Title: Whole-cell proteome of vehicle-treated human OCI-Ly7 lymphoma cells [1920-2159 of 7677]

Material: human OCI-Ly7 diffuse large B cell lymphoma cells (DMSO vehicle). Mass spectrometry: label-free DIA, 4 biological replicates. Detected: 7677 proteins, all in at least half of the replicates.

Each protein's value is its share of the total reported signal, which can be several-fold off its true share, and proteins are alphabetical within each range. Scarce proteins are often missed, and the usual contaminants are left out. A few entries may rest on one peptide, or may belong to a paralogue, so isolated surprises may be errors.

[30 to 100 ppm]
  AAAS (Aladin) [Q9NRG9]
  ABRACL (Costars family protein ABRACL) [Q9P1F3]
  ACSL4 (Long-chain-fatty-acid--CoA ligase 4) [O60488]
  ADK (Adenosine kinase) [P55263]
  ANAPC1 (Anaphase-promoting complex subunit 1) [Q9H1A4]
  ANAPC7 (Anaphase-promoting complex subunit 7) [Q9UJX3]
  AP2A2 (AP-2 complex subunit alpha-2) [O94973]
  AP2S1 (AP-2 complex subunit sigma) [P53680]
  AP3B1 (AP-3 complex subunit beta-1) [O00203]
  AP3D1 (AP-3 complex subunit delta-1) [O14617]
  AP3M1/AP3M2 (AP-3 complex subunit mu-1) [Q9Y2T2]
  AP3S1 (AP-3 complex subunit sigma-1) [Q92572]
  ARFGAP1 (ADP-ribosylation factor GTPase-activating protein 1) [Q8N6T3]
  ARGLU1 (Arginine and glutamate-rich protein 1) [Q9NWB6]
  ARHGAP15 (Rho GTPase-activating protein 15) [Q53QZ3]
  ASH2L (Set1/Ash2 histone methyltransferase complex subunit ASH2) [Q9UBL3]
  ATOX1 (Copper transport protein ATOX1) [O00244]
  ATP6AP1 (V-type proton ATPase subunit S1) [Q15904]
  ATPAF1 (ATP synthase mitochondrial F1 complex assembly factor 1) [Q5TC12]
  AUP1 (Lipid droplet-regulating VLDL assembly factor AUP1) [Q9Y679]
  BDH2 (Dehydrogenase/reductase SDR family member 6) [Q9BUT1]
  BET1 (BET1 homolog) [O15155]
  BID (BH3-interacting domain death agonist) [P55957]
  BLNK (B-cell linker protein) [Q8WV28]
  BOP1 (Ribosome biogenesis protein BOP1) [Q14137]
  BRCC3 (Lys-63-specific deubiquitinase BRCC36) [P46736]
  BRD4/BRD3 (Bromodomain-containing protein 4) [O60885]
  C8orf33 (UPF0488 protein C8orf33) [Q9H7E9]
  CCDC88A (Girdin) [Q3V6T2]
  CD81 (CD81 antigen) [P60033]
  CDAN1 (Codanin-1) [Q8IWY9]
  CDC23 (Cell division cycle protein 23 homolog) [Q9UJX2]
  CDC73 (Parafibromin) [Q6P1J9]
  CDK5 (Cyclin-dependent kinase 5) [Q00535]
  CENPF (Centromere protein F) [P49454]
  CETN2 (Centrin-2) [P41208]
  CHAMP1 (Chromosome alignment-maintaining phosphoprotein 1) [Q96JM3]
  CIAO1 (Probable cytosolic iron-sulfur protein assembly protein CIAO1) [O76071]
  CKAP2 (Cytoskeleton-associated protein 2) [Q8WWK9]
  CLN6 (Ceroid-lipofuscinosis neuronal protein 6) [Q9NWW5]
  CLPB (Mitochondrial disaggregase) [Q9H078]
  CMC1 (COX assembly mitochondrial protein homolog) [Q7Z7K0]
  CNPY2 (Protein canopy homolog 2) [Q9Y2B0]
  COA3 (Cytochrome c oxidase assembly factor 3 homolog, mitochondrial) [Q9Y2R0]
  CSTF2T (Cleavage stimulation factor subunit 2 tau variant) [Q9H0L4]
  CSTF3 (Cleavage stimulation factor subunit 3) [Q12996]
  CUL2 (Cullin-2) [Q13617]
  CUL3 (Cullin-3) [Q13618]
  CWF19L1 (CWF19-like protein 1) [Q69YN2]
  CYB5A (Cytochrome b5) [P00167]
  DAD1 (Dolichyl-diphosphooligosaccharide--protein glycosyltransferase subunit DAD1) [P61803]
  DDX24 (ATP-dependent RNA helicase DDX24) [Q9GZR7]
  DDX56 (Probable ATP-dependent RNA helicase DDX56) [Q9NY93]
  DIMT1 (Dimethyladenosine transferase) [Q9UNQ2]
  DLG1 (Disks large homolog 1) [Q12959]
  DLGAP5 (Disks large-associated protein 5) [Q15398]
  DNAJA3 (DnaJ homolog subfamily A member 3, mitochondrial) [Q96EY1]
  DPM1 (Dolichol-phosphate mannosyltransferase subunit 1) [O60762]
  DUS3L (tRNA-dihydrouridine(47) synthase [NAD(P)(+)]-like) [Q96G46]
  EIF1AY (Eukaryotic translation initiation factor 1A, Y-chromosomal) [O14602]
  EMG1 (Ribosomal RNA small subunit methyltransferase NEP1) [Q92979]
  ENSA/ARPP19 (Alpha-endosulfine) [O43768]
  EP400 (E1A-binding protein p400) [Q96L91]
  ERAP1 (Endoplasmic reticulum aminopeptidase 1) [Q9NZ08]
  EXOSC10 (Exosome complex component 10) [Q01780]
  FAM50A (Protein FAM50A) [Q14320]
  FANCD2 (Fanconi anemia group D2 protein) [Q9BXW9]
  FANCI (Fanconi anemia group I protein) [Q9NVI1]
  FIP1L1 (Pre-mRNA 3'-end-processing factor FIP1) [Q6UN15]
  FUBP3 (Far upstream element-binding protein 3) [Q96I24]
  GBF1 (Golgi-specific brefeldin A-resistance guanine nucleotide exchange factor 1) [Q92538]
  GCA (Grancalcin) [P28676]
  GCHFR (GTP cyclohydrolase 1 feedback regulatory protein) [P30047]
  GIT2 (ARF GTPase-activating protein GIT2) [Q14161]
  GLG1 (Golgi apparatus protein 1) [Q92896]
  GMPPB (Mannose-1-phosphate guanylyltransferase catalytic subunit beta) [Q9Y5P6]
  GOLGB1 (Golgin subfamily B member 1) [Q14789]
  GRWD1 (Glutamate-rich WD repeat-containing protein 1) [Q9BQ67]
  GTF2E1 (General transcription factor IIE subunit 1) [P29083]
  GTF2F1 (General transcription factor IIF subunit 1) [P35269]
  GTF2H2C/GTF2H2 (General transcription factor IIH subunit 2-like protein) [Q6P1K8]
  H2BC12L/H2BC11 (Histone H2B type F-S) [P57053]
  HAUS7 (HAUS augmin-like complex subunit 7) [Q99871]
  HCCS (Holocytochrome c-type synthase) [P53701]
  HDAC6 (Protein deacetylase HDAC6) [Q9UBN7]
  HEATR1 (HEAT repeat-containing protein 1) [Q9H583]
  HINT2 (Adenosine 5'-monophosphoramidase HINT2) [Q9BX68]
  HLA-H (Putative HLA class I histocompatibility antigen, alpha chain H) [P01893]
  HSPB1 (Heat shock protein beta-1) [P04792]
  HTATSF1 (17S U2 SnRNP complex component HTATSF1) [O43719]
  IDE (Insulin-degrading enzyme) [P14735]
  INCENP (Inner centromere protein) [Q9NQS7]
  IRF4 (Interferon regulatory factor 4) [Q15306]
  KIF15 (Kinesin-like protein KIF15) [Q9NS87]
  KNL1 (Outer kinetochore KNL1 complex subunit KNL1) [Q8NG31]
  LAGE3 (EKC/KEOPS complex subunit LAGE3) [Q14657]
  LIN7C/LIN7A (Protein lin-7 homolog C) [Q9NUP9]
  LSM12 (Protein LSM12) [Q3MHD2]
  LSS (Lanosterol synthase) [P48449]
  LTN1 (E3 ubiquitin-protein ligase listerin) [O94822]
  MACF1 (Microtubule-actin cross-linking factor 1, isoforms 1/2/3/4/5) [Q9UPN3]
  MAP2K2 (Dual specificity mitogen-activated protein kinase kinase 2) [P36507]
  MAP2K6/MAP2K3 (Dual specificity mitogen-activated protein kinase kinase 6) [P52564]
  MAPK3/MAPK1/MAPK6/… (Mitogen-activated protein kinase 3) [P27361]
  MAPKAPK3 (MAP kinase-activated protein kinase 3) [Q16644]
  MCCC2 (Methylcrotonoyl-CoA carboxylase beta chain, mitochondrial) [Q9HCC0]
  MCMBP (Mini-chromosome maintenance complex-binding protein) [Q9BTE3]
  MEF2B (Myocyte-specific enhancer factor 2B) [Q02080]
  METTL5 (rRNA N(6)-adenosine-methyltransferase METTL5) [Q9NRN9]
  MRPL12 (Large ribosomal subunit protein bL12m) [P52815]
  MRPL13 (Large ribosomal subunit protein uL13m) [Q9BYD1]
  MRPL14 (Large ribosomal subunit protein uL14m) [Q6P1L8]
  MRPL22 (Large ribosomal subunit protein uL22m) [Q9NWU5]
  MRPL27 (Large ribosomal subunit protein bL27m) [Q9P0M9]
  MRPL38 (Large ribosomal subunit protein mL38) [Q96DV4]
  MRPL39 (Large ribosomal subunit protein mL39) [Q9NYK5]
  MRPL44 (Large ribosomal subunit protein mL44) [Q9H9J2]
  MRPS25 (Small ribosomal subunit protein mS25) [P82663]
  MRPS31 (Small ribosomal subunit protein mS31) [Q92665]
  MRPS33 (Small ribosomal subunit protein mS33) [Q9Y291]
  MYO18A (Unconventional myosin-XVIIIa) [Q92614]
  NAPA (Alpha-soluble NSF attachment protein) [P54920]
  NCOR2 (Nuclear receptor corepressor 2) [Q9Y618]
  NDUFA8 (NADH dehydrogenase [ubiquinone] 1 alpha subcomplex subunit 8) [P51970]
  NDUFB3 (NADH dehydrogenase [ubiquinone] 1 beta subcomplex subunit 3) [O43676]
  NDUFC2/NDUFC2-KCTD14 (NADH dehydrogenase [ubiquinone] 1 subunit C2) [O95298]
  NDUFS1 (NADH-ubiquinone oxidoreductase 75 kDa subunit, mitochondrial) [P28331]
  NDUFV2 (NADH dehydrogenase [ubiquinone] flavoprotein 2, mitochondrial) [P19404]
  NEK9 (Serine/threonine-protein kinase Nek9) [Q8TD19]
  NEMF (Ribosome quality control complex subunit NEMF) [O60524]
  NEMP1 (Nuclear envelope integral membrane protein 1) [O14524]
  NIBAN3 (Protein Niban 3) [Q86XR2]
  NOC4L (Nucleolar complex protein 4 homolog) [Q9BVI4]
  NOL7 (U3 small nucleolar RNA-associated protein NOL7) [Q9UMY1]
  NT5C2 (Cytosolic purine 5'-nucleotidase) [P49902]
  NTMT1 (N-terminal Xaa-Pro-Lys N-methyltransferase 1) [Q9BV86]
  NUDCD1 (NudC domain-containing protein 1) [Q96RS6]
  NUP160 (Nuclear pore complex protein Nup160) [Q12769]
  NUP85 (Nuclear pore complex protein Nup85) [Q9BW27]
  OAS2 (2'-5'-oligoadenylate synthase 2) [P29728]
  OAT (Ornithine aminotransferase, mitochondrial) [P04181]
  OCIAD2 (OCIA domain-containing protein 2) [Q56VL3]
  OSBP (Oxysterol-binding protein 1) [P22059]
  OSGEP (tRNA N6-adenosine threonylcarbamoyltransferase) [Q9NPF4]
  PARN (Poly(A)-specific ribonuclease PARN) [O95453]
  PDCD6 (Programmed cell death protein 6) [O75340]
  PDK3 ([Pyruvate dehydrogenase (acetyl-transferring)] kinase isozyme 3, mitochondrial) [Q15120]
  PEF1 (Peflin) [Q9UBV8]
  PITHD1 (PITH domain-containing protein 1) [Q9GZP4]
  PLCG1 (1-phosphatidylinositol 4,5-bisphosphate phosphodiesterase gamma-1) [P19174]
  POLR2A (DNA-directed RNA polymerase II subunit RPB1) [P24928]
  POLR2K (DNA-directed RNA polymerases I, II, and III subunit RPABC4) [P53803]
  POLR2L (DNA-directed RNA polymerases I, II, and III subunit RPABC5) [P62875]
  PPAN (Suppressor of SWI4 1 homolog) [Q9NQ55]
  PPP1R10 (Serine/threonine-protein phosphatase 1 regulatory subunit 10) [Q96QC0]
  PPP2R5D/PPP2R5C (Serine/threonine-protein phosphatase 2A 56 kDa regulatory subunit delta isoform) [Q14738]
  PRP4K (Serine/threonine-protein kinase PRP4 homolog) [Q13523]
  PRPF38A (Pre-mRNA-splicing factor 38A) [Q8NAV1]
  PTPRCAP (Protein tyrosine phosphatase receptor type C-associated protein) [Q14761]
  PTRH2 (Peptidyl-tRNA hydrolase 2, mitochondrial) [Q9Y3E5]
  PUM3 (Pumilio homolog 3) [Q15397]
  PURA (Transcriptional activator protein Pur-alpha) [Q00577]
  PWP1 (Periodic tryptophan protein 1 homolog) [Q13610]
  PWP2 (Periodic tryptophan protein 2 homolog) [Q15269]
  RAVER1 (Ribonucleoprotein PTB-binding 1) [Q8IY67]
  RBM5 (RNA-binding protein 5) [P52756]
  RDH11 (Retinol dehydrogenase 11) [Q8TC12]
  RFC5 (Replication factor C subunit 5) [P40937]
  RHEB (GTP-binding protein Rheb) [Q15382]
  ROCK1 (Rho-associated protein kinase 1) [Q13464]
  SASH3 (SAM and SH3 domain-containing protein 3) [O75995]
  SCAMP1 (Secretory carrier-associated membrane protein 1) [O15126]
  SDAD1 (Protein SDA1 homolog) [Q9NVU7]
  SDCBP (Syntenin-1) [O00560]
  SEC11A (Signal peptidase complex catalytic subunit SEC11A) [P67812]
  SEH1L (Nucleoporin SEH1) [Q96EE3]
  SEL1L (Protein sel-1 homolog 1) [Q9UBV2]
  SFN (14-3-3 protein sigma) [P31947]
  SH2B1 (SH2B adapter protein 1) [Q9NRF2]
  SH3GLB2/SH3GLB1 (Endophilin-B2) [Q9NR46]
  SIN3A (Paired amphipathic helix protein Sin3a) [Q96ST3]
  SLC25A22/SLC25A18 (Mitochondrial glutamate carrier 1) [Q9H936]
  SMAP1 (Stromal membrane-associated protein 1) [Q8IYB5]
  SMARCB1 (SWI/SNF-related matrix-associated actin-dependent regulator of chromatin subfamily B member 1) [Q12824]
  SMC1B (Structural maintenance of chromosomes protein 1B) [Q8NDV3]
  SMN1 (Survival motor neuron protein) [Q16637]
  SNAP23 (Synaptosomal-associated protein 23) [O00161]
  SRPK1/SRPK2 (SRSF protein kinase 1) [Q96SB4]
  STAMBP (STAM-binding protein) [O95630]
  STK10 (Serine/threonine-protein kinase 10) [O94804]
  STK39 (STE20/SPS1-related proline-alanine-rich protein kinase) [Q9UEW8]
  STX4 (Syntaxin-4) [Q12846]
  SUGP2 (SURP and G-patch domain-containing protein 2) [Q8IX01]
  SYNE2 (Nesprin-2) [Q8WXH0]
  TBCE (Tubulin-specific chaperone E) [Q15813]
  TBL3 (Transducin beta-like protein 3) [Q12788]
  TERF2 (Telomeric repeat-binding factor 2) [Q15554]
  TERF2IP (Telomeric repeat-binding factor 2-interacting protein 1) [Q9NYB0]
  THEM6 (Protein THEM6) [Q8WUY1]
  THOC2 (THO complex subunit 2) [Q8NI27]
  TIMM10 (Mitochondrial import inner membrane translocase subunit Tim10) [P62072]
  TIMM21 (Mitochondrial import inner membrane translocase subunit Tim21) [Q9BVV7]
  TLN2 (Talin-2) [Q9Y4G6]
  TMEM214 (Transmembrane protein 214) [Q6NUQ4]
  TMEM245 (Transmembrane protein 245) [Q9H330]
  TMEM268 (Transmembrane protein 268) [Q5VZI3]
  TNPO3 (Transportin-3) [Q9Y5L0]
  TOLLIP (Toll-interacting protein) [Q9H0E2]
  TP53RK (EKC/KEOPS complex subunit TP53RK) [Q96S44]
  TRAM1 (Translocating chain-associated membrane protein 1) [Q15629]
  TRIM22 (E3 ubiquitin-protein ligase TRIM22) [Q8IYM9]
  TSFM (Elongation factor Ts, mitochondrial) [P43897]
  TST (Thiosulfate sulfurtransferase) [Q16762]
  TTC9C (Tetratricopeptide repeat protein 9C) [Q8N5M4]
  TTF2 (Transcription termination factor 2) [Q9UNY4]
  TWF2 (Twinfilin-2) [Q6IBS0]
  UAP1 (UDP-N-acetylhexosamine pyrophosphorylase) [Q16222]
  UBA5 (Ubiquitin-like modifier-activating enzyme 5) [Q9GZZ9]
  UBE2O ((E3-independent) E2 ubiquitin-conjugating enzyme) [Q9C0C9]
  UBE2Z (Ubiquitin-conjugating enzyme E2 Z) [Q9H832]
  UBE4A (Ubiquitin conjugation factor E4 A) [Q14139]
  UBR5 (E3 ubiquitin-protein ligase UBR5) [O95071]
  UGGT1 (UDP-glucose:glycoprotein glucosyltransferase 1) [Q9NYU2]
  USP10 (Ubiquitin carboxyl-terminal hydrolase 10) [Q14694]
  USP13 (Ubiquitin carboxyl-terminal hydrolase 13) [Q92995]
  USP39 (Ubiquitin carboxyl-terminal hydrolase 39) [Q53GS9]
  VAV1 (Proto-oncogene vav) [P15498]
  VPREB3 (Pre-B lymphocyte protein 3) [Q9UKI3]
  VPS45 (Vacuolar protein sorting-associated protein 45) [Q9NRW7]
  WDR4 (tRNA (guanine-N(7)-)-methyltransferase non-catalytic subunit WDR4) [P57081]
  WDR48 (WD repeat-containing protein 48) [Q8TAF3]
  WDR82 (WD repeat-containing protein 82) [Q6UXN9]
  WIPF1 (WAS/WASL-interacting protein family member 1) [O43516]
  WNK1/WNK2 (Serine/threonine-protein kinase WNK1) [Q9H4A3]
  XRCC1 (DNA repair protein XRCC1) [P18887]
  YTHDF3/YTHDF1 (YTH domain-containing family protein 3) [Q7Z739]
  ZC3H14 (Zinc finger CCCH domain-containing protein 14) [Q6PJT7]
  ZMAT2 (Zinc finger matrin-type protein 2) [Q96NC0]
  ZNF598 (E3 ubiquitin-protein ligase ZNF598) [Q86UK7]
  ZW10 (Centromere/kinetochore protein zw10 homolog) [O43264]